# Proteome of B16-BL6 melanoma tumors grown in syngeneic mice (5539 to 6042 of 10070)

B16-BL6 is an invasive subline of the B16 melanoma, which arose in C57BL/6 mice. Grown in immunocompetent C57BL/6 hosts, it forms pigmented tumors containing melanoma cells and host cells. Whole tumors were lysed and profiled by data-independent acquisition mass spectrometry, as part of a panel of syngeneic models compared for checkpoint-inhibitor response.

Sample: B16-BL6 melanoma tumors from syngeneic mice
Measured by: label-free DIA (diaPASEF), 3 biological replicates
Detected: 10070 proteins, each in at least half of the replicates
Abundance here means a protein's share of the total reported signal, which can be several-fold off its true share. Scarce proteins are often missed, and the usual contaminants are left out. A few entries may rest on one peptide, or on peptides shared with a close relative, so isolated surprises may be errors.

Setdb1	11 ppm
Pank4	11 ppm
Pla2g4a	11 ppm
Serpinb1a	11 ppm
Ehmt1	11 ppm
Fkrp	11 ppm
Gtf2h4	11 ppm
Ano3	11 ppm
Slc25a34	11 ppm
Gpalpp1	11 ppm
Abhd4	11 ppm
Arhgef6	11 ppm
Pigw	11 ppm
Prr11	11 ppm
Hmga2	11 ppm
Gins3	11 ppm
Tmed3	11 ppm
Ncaph2	11 ppm
Dipk1b	11 ppm
Rfx3	11 ppm
Tnfaip8	11 ppm
Msrb3	11 ppm
Mapk7	11 ppm
Esam	11 ppm
Scap	11 ppm
Uhrf2	11 ppm
Usp34	11 ppm
Bcr	11 ppm
Plin1	11 ppm
Ten1	11 ppm
S100a16	11 ppm
Dido1	11 ppm
Cd1d1	11 ppm
Slc2a8	11 ppm
Krt18	11 ppm
Bacc1	11 ppm
Reep1	11 ppm
Fnbp1	11 ppm
Mob2	11 ppm
Cep170b	11 ppm
Pus10	11 ppm
Gdf15	11 ppm
Ep400	11 ppm
Mphosph6	11 ppm
Numbl	11 ppm
Pex26	11 ppm
Tipin	11 ppm
Mfsd3	11 ppm
Pik3ca	11 ppm
Uqcc5	11 ppm
Cyb561d2	11 ppm
Vps33b	11 ppm
Ig kappa chain V-IV region S107B (P01680)	11 ppm
Rbm45	11 ppm
Synrg	11 ppm
Gstt3	11 ppm
Aph1b	11 ppm
Thsd1	11 ppm
Rbl1	11 ppm
Dalrd3	11 ppm
Cln8	11 ppm
Ttyh2	11 ppm
Ep300	11 ppm
Arfrp1	11 ppm
Snrnp27	11 ppm
Aif1	11 ppm
Palld	11 ppm
Zmat2	11 ppm
Casp7	11 ppm
Pdcd2l	11 ppm
Slc39a13	11 ppm
Mtmr6	11 ppm
Inpp5b	11 ppm
Mapkapk3	11 ppm
Erf	11 ppm
Pdcl	10 ppm
Itfg2	10 ppm
Kif23	10 ppm
Morc3	10 ppm
Egln3	10 ppm
Nipbl	10 ppm
Kat6b	10 ppm
Med13l	10 ppm
Eri3	10 ppm
Cd9	10 ppm
Abcc3	10 ppm
Vamp2	10 ppm
Aldh3b1	10 ppm
Otud6b	10 ppm
Mtmr10	10 ppm
Casz1	10 ppm
Psme3ip1	10 ppm
Tfe3	10 ppm
Napsa	10 ppm
Mapk12	10 ppm
Racgap1	10 ppm
Ocrl	10 ppm
Atg12	10 ppm
Tbcel	10 ppm
Mtr	10 ppm
Pcmtd1	10 ppm
Wdr89	10 ppm
Parp4	10 ppm
Git2	10 ppm
Phrf1	10 ppm
Epb41l5	10 ppm
Gbp6	10 ppm
Usf1	10 ppm
Crcp	10 ppm
Ctsl	10 ppm
Rai1	10 ppm
Map3k2	10 ppm
Tada3	10 ppm
Kcmf1	10 ppm
Sidt2	10 ppm
Steep1	10 ppm
Cryl1	10 ppm
Ig kappa chain V-II region 17S29.1 (P03976)	10 ppm
Tmem50a	10 ppm
Trim12a	10 ppm
Gtf2ird2	10 ppm
Etfrf1	10 ppm
Akr1c13	10 ppm
Cfap58	10 ppm
Myo10	10 ppm
Coa8	10 ppm
Trp53i11	10 ppm
Trim59	10 ppm
Pdcd4	10 ppm
Pigl	10 ppm
Fnip1	10 ppm
Ig kappa chain V-V region HP 91A3 (P01648)	10 ppm
Jpt2	10 ppm
Myo1g	10 ppm
Tnip1	10 ppm
Rbpj	10 ppm
Sbno2	10 ppm
Cps1	10 ppm
Lrrc20	10 ppm
Mrm3	10 ppm
Cdkal1	10 ppm
Bet1l	10 ppm
Aurkaip1	10 ppm
Gtpbp10	10 ppm
Plxna3	10 ppm
Casd1	10 ppm
Znf239	10 ppm
Dennd11	10 ppm
Edem2	10 ppm
Ltbp3	10 ppm
Hscb	10 ppm
Znf706	10 ppm
Traf2	10 ppm
Myot	10 ppm
Txndc16	10 ppm
Gins4	10 ppm
Prkag2	10 ppm
Gins1	10 ppm
Zcchc2	10 ppm
Slc35f1	10 ppm
Yeats4	10 ppm
Tmem59	10 ppm
Ido1	10 ppm
Tp53rkb	10 ppm
Polr1d	10 ppm
Nkrf	10 ppm
Mtmr14	10 ppm
Ifrd1	10 ppm
Cd274	10 ppm
Deup1	10 ppm
Prmt7	10 ppm
Ptp4a1	10 ppm
Pcnt	10 ppm
Smap1	10 ppm
Atxn3	10 ppm
Cspg4	10 ppm
Cnnm4	10 ppm
Gnl3l	10 ppm
Ctbs	10 ppm
Rad18	10 ppm
Znf346	10 ppm
Taf6	10 ppm
Tmem68	10 ppm
Slc36a1	10 ppm
Slu7	9.9 ppm
Incenp	9.9 ppm
Pip4k2a	9.9 ppm
Taf2	9.9 ppm
Nme6	9.9 ppm
Fbxl20	9.9 ppm
Serpine1	9.9 ppm
Ttpal	9.9 ppm
Entpd4	9.9 ppm
Tsen15	9.9 ppm
Inpp5a	9.9 ppm
Usp30	9.9 ppm
Ddx11	9.9 ppm
Sclt1	9.9 ppm
Ints12	9.9 ppm
Pop7	9.9 ppm
Tmem143	9.9 ppm
Splicing factor C9orf78 homolog (Q3TQI7)	9.9 ppm
Iqcb1	9.9 ppm
Atf1	9.9 ppm
H1-1	9.9 ppm
Gbp1	9.9 ppm, seen in 2 of 3
Rsrc2	9.9 ppm
Cd74	9.9 ppm
Slc2a6	9.9 ppm
Creld2	9.9 ppm
Agtrap	9.9 ppm
Fam241b	9.8 ppm
Zbed6	9.8 ppm
Unk	9.8 ppm
Casp9	9.8 ppm
Serpinb11	9.8 ppm
Pla2g2e	9.8 ppm
Igfbp7	9.8 ppm
Rpp14	9.8 ppm
Dynlt2b	9.8 ppm
Bex6	9.8 ppm
Snupn	9.8 ppm
Birc5	9.8 ppm
Hus1	9.8 ppm
Txnrd3	9.8 ppm
Frmd4a	9.8 ppm
Chek2	9.8 ppm
Ada	9.8 ppm
Ntpcr	9.8 ppm
Sp3	9.8 ppm
Pole4	9.8 ppm
Adam23	9.7 ppm
Zc3h4	9.7 ppm
Arl6ip6	9.7 ppm
Znf512	9.7 ppm
Tbc1d9	9.7 ppm
Psmg4	9.7 ppm
C1qa	9.7 ppm
Cd200	9.7 ppm
Ccnh	9.7 ppm
Aftph	9.7 ppm
Apoc2	9.7 ppm
Kifbp	9.7 ppm
Srebf2	9.7 ppm
Trip6	9.7 ppm
Maco1	9.7 ppm
Scrn3	9.7 ppm
Phlda1	9.7 ppm
Rictor	9.7 ppm
Rnf214	9.7 ppm
Med27	9.7 ppm
Slc41a3	9.7 ppm
Scaf1	9.7 ppm
Prelid1	9.7 ppm
Pigh	9.7 ppm
Atp2b2	9.7 ppm
Angel2	9.6 ppm
Espn	9.6 ppm
Ephb3	9.6 ppm
Dctd	9.6 ppm
Mest	9.6 ppm
Cacfd1	9.6 ppm
Mocs2	9.6 ppm
Pcmtd2	9.6 ppm
Sik2	9.6 ppm
Cyp4v2	9.6 ppm
Sqor	9.6 ppm
Ank2	9.6 ppm
Uncharacterized protein C11orf98 homolog (Q9D937)	9.6 ppm
Hspa1l	9.6 ppm
Zeb2	9.6 ppm
Mphosph8	9.6 ppm
Tox4	9.6 ppm
Enpp1	9.6 ppm
Zmym4	9.6 ppm
Sirt5	9.6 ppm
Snip1	9.6 ppm
Ogg1	9.6 ppm
Kiaa1549	9.6 ppm
Idua	9.6 ppm
Mrtfb	9.6 ppm
Atg2a	9.6 ppm
Lipe	9.6 ppm
Tspan8	9.6 ppm
Tmem41a	9.6 ppm
Ttc27	9.5 ppm
Tmem234	9.5 ppm
Nrp2	9.5 ppm
Ranbp10	9.5 ppm
Cdh5	9.5 ppm
Dicer1	9.5 ppm
Nubpl	9.5 ppm
Arrb2	9.5 ppm
Adh1	9.5 ppm
Cdc37l1	9.5 ppm
Cavin3	9.5 ppm
Stx16	9.5 ppm
Ctu2	9.5 ppm
Abt1	9.5 ppm
Drosha	9.5 ppm
Cenpk	9.5 ppm
Gng8	9.5 ppm
Tstd3	9.5 ppm
Spc24	9.5 ppm
Fastkd5	9.5 ppm
Enpp7	9.5 ppm
Dnase2	9.5 ppm
Sox10	9.5 ppm
Hspb1	9.4 ppm
Loxhd1	9.4 ppm
Kdm5c	9.4 ppm
Rab29	9.4 ppm
Jmy	9.4 ppm
Brd8	9.4 ppm
Ig kappa chain V-III region PC 3741/TEPC 111 (P01660)	9.4 ppm
Rpia	9.4 ppm
Hps5	9.4 ppm
Mrpl51	9.4 ppm
Ckap2	9.4 ppm
Fez2	9.4 ppm
Dnajb2	9.4 ppm
Plekhm2	9.4 ppm
B4galt5	9.4 ppm
Dcbld2	9.4 ppm
Chkb	9.4 ppm
Commd6	9.4 ppm
Tekt4	9.4 ppm, seen in 2 of 3
Dnajb14	9.4 ppm
Eppk1	9.4 ppm
Relb	9.4 ppm
Wdr59	9.4 ppm
Csgalnact2	9.4 ppm
Fbxo3	9.4 ppm
UPF0488 protein C8orf33 homolog (Q3U6N9)	9.4 ppm
Vipas39	9.3 ppm
St7	9.3 ppm
Il17b	9.3 ppm
Bola3	9.3 ppm
Fam234b	9.3 ppm
Crp	9.3 ppm
Dhps	9.3 ppm
Pfkfb2	9.3 ppm
Abcc10	9.3 ppm
Large1	9.3 ppm
Tmem129	9.3 ppm
Ptgis	9.3 ppm
Ptprm	9.3 ppm
Plekhf2	9.3 ppm
Pnpo	9.3 ppm
Rfx1	9.3 ppm
Pgap2	9.3 ppm
Rsrc1	9.3 ppm
Mrc2	9.3 ppm
Smarcal1	9.3 ppm
Khdc4	9.3 ppm
Cyp2d11	9.2 ppm, seen in 2 of 3
Ppp1r13l	9.2 ppm
Selenoo	9.2 ppm
Lyset	9.2 ppm
Ube2j2	9.2 ppm
Fra10ac1	9.2 ppm
Ablim1	9.2 ppm
Baiap2l1	9.2 ppm
Riok3	9.2 ppm
Mrps12	9.2 ppm
Itm2c	9.2 ppm
Eln	9.2 ppm
Melk	9.2 ppm
Cntfr	9.2 ppm
Zmiz1	9.2 ppm
Ebag9	9.2 ppm
Plek	9.2 ppm
Slbp	9.2 ppm
Mier1	9.2 ppm
Ddx28	9.2 ppm
Nlrp10	9.2 ppm
Ubxn6	9.2 ppm
Brcc3dc	9.1 ppm
Sap30	9.1 ppm
Pole2	9.1 ppm
Mtif3	9.1 ppm
Ube2b	9.1 ppm
Ttc19	9.1 ppm
Clec12a	9.1 ppm
Taf5l	9.1 ppm
Nme7	9.1 ppm
Smg1	9.1 ppm
Znf318	9.1 ppm
Mfsd11	9.1 ppm
Tdrd7	9.1 ppm
Tfpi	9.1 ppm
Cbx6	9.1 ppm
Bcl2	9.1 ppm
Tspan7	9.1 ppm
Nrp1	9 ppm
F12	9 ppm
Anapc16	9 ppm
Enpp3	9 ppm
Slc22a21/Slc22a5	9 ppm
Parp10	9 ppm
Glrx2	9 ppm
Mecom	9 ppm
Atpsckmt	9 ppm
Atf7	9 ppm
Mrgbp	9 ppm
S1pr2	9 ppm
Haus7	9 ppm
Sin3b	9 ppm
Fam76b	9 ppm
Tut1	9 ppm
Lyrm7	9 ppm
Ncoa2	9 ppm
Unc5c	9 ppm
Trir	9 ppm
Tsc22d1	9 ppm
Pdpr	9 ppm
Col9a1	9 ppm
Nr2c2ap	9 ppm
Slc5a3	9 ppm
Scrn2	9 ppm
Prss12	9 ppm
Mvb12a	9 ppm
Nop9	9 ppm
Mpdz	9 ppm
Mcl1	9 ppm
Ncor2	8.9 ppm
Fbxl15	8.9 ppm
Ubqln2	8.9 ppm
Sh2b1	8.9 ppm
Wdr83	8.9 ppm
Polr3b	8.9 ppm
Evc2	8.9 ppm
Tcf21	8.9 ppm
Med18	8.9 ppm
Nbeal2	8.9 ppm
Glce	8.9 ppm
Slc4a10	8.9 ppm
Cox7a1	8.9 ppm
Cutc	8.9 ppm
Qrich1	8.8 ppm
Ppm1f	8.8 ppm
Tsnax	8.8 ppm
Slc25a14	8.8 ppm
Ttc5	8.8 ppm
Cdan1	8.8 ppm
Gmfg	8.8 ppm
Ehbp1	8.8 ppm
Scarf2	8.8 ppm
Gmpr	8.8 ppm
Rgs10	8.8 ppm
Cwc25	8.8 ppm
Kif20a	8.8 ppm
Phxr5	8.8 ppm
Gna14	8.8 ppm
Mppe1	8.8 ppm
Gcnt1	8.8 ppm
Cbll1	8.8 ppm
Fbxo5	8.8 ppm
Gpr143	8.8 ppm
Hmgb3	8.8 ppm
Ig kappa chain V-VI region XRPC 44 (P01675)	8.8 ppm
Hsf1	8.8 ppm
Ablim3	8.8 ppm
Knstrn	8.7 ppm
Skap2	8.7 ppm
Plekha7	8.7 ppm
Morc2a	8.7 ppm
Parp2	8.7 ppm
Ccdc43	8.7 ppm
Slc43a1	8.7 ppm
Rspry1	8.7 ppm
Chrac1	8.7 ppm
Pex12	8.7 ppm
Paat	8.7 ppm
Hps3	8.7 ppm
Rapgef2	8.7 ppm
Stx2	8.7 ppm
Nup42	8.7 ppm
Nr3c1	8.7 ppm
Agfg2	8.7 ppm
Igsf1	8.7 ppm
Mbtps1	8.7 ppm
Folr2	8.7 ppm
Tonsl	8.7 ppm
Hsd11b1	8.7 ppm
Fbxo4	8.7 ppm
Itprip	8.6 ppm
Uqcc4	8.6 ppm
Armcx3	8.6 ppm
Pmf1	8.6 ppm
Eva1a	8.6 ppm
Blm	8.6 ppm
Mtmr12	8.6 ppm
Asah2	8.6 ppm
Lpin1	8.6 ppm
Klhl22	8.6 ppm
Tfeb	8.6 ppm
Elapor2	8.6 ppm
Brpf3	8.6 ppm
Herc2	8.6 ppm
Zmym2	8.6 ppm
Enpp2	8.6 ppm
Fpgs	8.6 ppm
Prrc2b	8.6 ppm